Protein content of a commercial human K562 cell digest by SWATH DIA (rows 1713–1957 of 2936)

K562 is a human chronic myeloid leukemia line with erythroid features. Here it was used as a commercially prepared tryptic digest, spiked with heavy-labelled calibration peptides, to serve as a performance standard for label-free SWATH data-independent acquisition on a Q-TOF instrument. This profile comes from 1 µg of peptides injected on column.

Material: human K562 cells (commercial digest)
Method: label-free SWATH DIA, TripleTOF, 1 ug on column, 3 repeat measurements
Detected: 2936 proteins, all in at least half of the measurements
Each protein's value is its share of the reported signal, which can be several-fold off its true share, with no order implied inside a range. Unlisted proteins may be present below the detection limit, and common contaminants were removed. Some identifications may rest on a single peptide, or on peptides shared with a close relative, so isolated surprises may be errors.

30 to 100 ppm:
AARS2
ABL1
ACAA1
ADPRS
AFG2A
AGL
AIP
AK1
ANKMY2
ANKRD17
ANLN
AP2A2
APOBEC3C
ARFGAP1
ARID3A
ARL6IP1
ATAD2
ATP5MF
ATP5PF
ATP6V0D1
AURKA
AURKB
BID
BTF3L4
CA8
CAB39
CASP6
CDC34
CEP43
CHCHD5
CHMP1A
CIAO2A
CKMT1A
COA7
COPS3
COX17
CRYZL1
CSNK2A1
CSRP1
CTBP1
DAXX
DCK
DCTD
DDX10
DDX51
DENR
DIS3
DLST
DNAAF5
DNAJA2
DNAJB6
DNAJC19
DYNLL2
ECD
EIF3J
ELOF1
ELP3
ENDOG
ENO2
EPS15
ERAL1
FANCI
FBXO7
FKBP2
FNBP4
FNTA
GABARAPL2
GATA1
GEMIN6
GGA1
GGH
GMNN
GSK3A
GTF2F1
GYG1
HCLS1
HEXA
HIKESHI
HMGN5
HPF1
HTATSF1
HYPK
IK
ILK
IMP4
INTS11
INTS9
IPO9
ISG15
ISOC1
IST1
KEAP1
LAGE3
LAMTOR2
LARP7
LRRC40
LSM14B
LUC7L3
LZIC
MAPK3
MCFD2
MEA1
MESD
MKLN1
MPST
MRPL11
MRPL17
MRPL3
MRPL37
MRPL39
MRPL4
MRPL41
MRPL42
MRPL43
MRPL49
MRPS16
MRPS26
MRPS5
MRPS9
MTR
MVD
NAA50
NBN
NCAPH
NCKAP1
NDUFB8
NDUFS2
NELFA
NELFB
NHLRC2
NOL7
NSDHL
NUP188
OARD1
OPLAH
OTUD6B
OXA1L
PAAF1
PAPSS1
PAXBP1
PC
PCBD1
PDE12
PEX19
PFAS
PFKL
PI4KA
PIN1
PIP4K2A
PLRG1
PNO1
PNPT1
POLD1
POLD2
POLR1B
POLR1G
POLR2C
POP1
PPIL4
PPP1R10
PPP1R9B
PPP2R5D
PPP4C
PPP6R1
PRKAA1
PRKAB1
PTGES2
PTMA
PTP4A2
PTPN23
PTPRC
Q13065
RAB21
RAB3GAP1
RAB3GAP2
RBM19
RCC1L
RDH11
RHEB
RHOXF2
RIOK2
RNF114
RNF20
RRP7A
SCAF4
SCAMP3
SCCPDH
SCML2
SEC24A
SEPTIN5
SEPTIN8
SIRT1
SLC2A1
SLC35A4
SLC38A5
SLC4A1AP
SMAP
SMARCB1
SMARCD2
SNX12
SPOUT1
SRSF5
SS18
STAM
STX7
SUCLA2
SUCLG1
SUPV3L1
SZRD1
TACO1
TAF10
TATDN1
TCAF1
TELO2
TFAM
TFB2M
THEM4
TIMM8A
TIPRL
TLE3
TMEM126A
TPMT
TPP1
TPRKB
TRMT1L
TTC27
UBA3
UBE2Z
UFM1
USP24
USP39
USP9X
UTP25
VAPB
VPS37B
WASF2
WDR26
WDR6
WDR70
XPNPEP1
ZC3H13
ZC3H18
ZFPL1
ZNF428
ZNF787